Helicobacter pylori vdlD – Protein VdlD

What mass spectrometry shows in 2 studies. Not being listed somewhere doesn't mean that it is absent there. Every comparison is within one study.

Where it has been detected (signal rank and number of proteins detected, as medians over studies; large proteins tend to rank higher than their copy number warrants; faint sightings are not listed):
- cultured cells; no. 140 of 1100 (2 studies, 130 to 160)

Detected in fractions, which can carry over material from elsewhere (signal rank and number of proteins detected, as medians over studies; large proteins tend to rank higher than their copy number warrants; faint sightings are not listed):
- cultured cells, shaving supernatant; no. 170 of 800 (1 study)

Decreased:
- shaving supernatant of live Helicobacter pylori strain J99 cells; trypsin shaving vs no trypsin, 10 min, unfixed cells: 2.5x (n=4)
- shaving supernatant of live Helicobacter pylori strain J99 cells; trypsin shaving vs no trypsin, 20 min, unfixed cells: 2x (n=4)
- shaving supernatant of live Helicobacter pylori strain J99 cells; trypsin shaving vs no trypsin, 30 min, unfixed cells: 1.7x (n=4)
- shaving supernatant of live Helicobacter pylori strain J99 cells; trypsin shaving vs no trypsin, 10 min, PFA-fixed cells: 1.8x (n=4)